Title: Ubiquitin conjugating enzyme E2 R2 (UBE2R2), Equus caballus

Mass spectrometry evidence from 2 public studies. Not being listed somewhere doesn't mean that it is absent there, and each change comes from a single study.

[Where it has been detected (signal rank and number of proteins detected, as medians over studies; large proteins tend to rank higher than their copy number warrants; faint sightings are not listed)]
superficial digital flexor tendon | no. 1600 of 4600 (1 study)
common digital extensor tendon | no. 2300 of 3800 (1 study)
myofibroblasts | no. 2200 of 3200 (1 study)

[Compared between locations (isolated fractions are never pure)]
deep digital flexor tendon vs common digital extensor tendon, in Equus caballus: 1.7× lower (n=19)